Plasmodium falciparum PF3D7_0910300 – Uncharacterized protein [Q8I349]

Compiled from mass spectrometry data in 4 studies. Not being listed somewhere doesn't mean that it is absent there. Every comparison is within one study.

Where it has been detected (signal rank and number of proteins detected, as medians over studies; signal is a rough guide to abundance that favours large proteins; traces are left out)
* gametocytes	#600 of 4300 (1 study)
* stage V gametocytes	#800 of 2300 (1 study)
* cultured cells	#1500 of 3800 (2 studies, 1000 to 1900)
* asexual blood stage (Plasmodium falciparum with Homo sapiens)	#3800 of 5900 (1 study)

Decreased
* GD1 knockout vs wild type, day 5, in Plasmodium falciparum gametocytes in cultured human red blood cells: 1.9x (n=5)